# INTS13 (Chromosome 12 open reading frame 11 ortholog), Bos taurus

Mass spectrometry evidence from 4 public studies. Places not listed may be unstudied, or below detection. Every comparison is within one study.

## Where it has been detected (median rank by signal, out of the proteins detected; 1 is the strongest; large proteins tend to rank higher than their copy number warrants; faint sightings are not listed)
- MDBK cells [no. 2100 of 3100 (1 study)]
- granulosa cells [no. 2600 of 4100 (1 study)]
- myoblasts [no. 2900 of 4800 (1 study)]

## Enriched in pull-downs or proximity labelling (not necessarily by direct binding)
- anti-alpha4s pull-down vs OX8 control antibody pull-down [immunoprecipitates from bovine testis]: 3.9× (n=4)